## Aedes aegypti 5580252 (DNA replication licensing factor MCM6)

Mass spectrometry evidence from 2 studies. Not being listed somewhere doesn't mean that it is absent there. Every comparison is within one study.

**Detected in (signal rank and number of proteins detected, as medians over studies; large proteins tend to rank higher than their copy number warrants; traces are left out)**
embryo (Aedes aegypti with Wolbachia pipientis) [#250 of 1000 (1 study)]
Aag-2 cells (Aedes aegypti with Chikungunya virus) [#620 of 1300 (1 study)]
Aag-2 cells [#720 of 1400 (1 study)]

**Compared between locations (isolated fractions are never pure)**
Aedes aegypti | early embryo vs testis | 8.4x higher (n=3)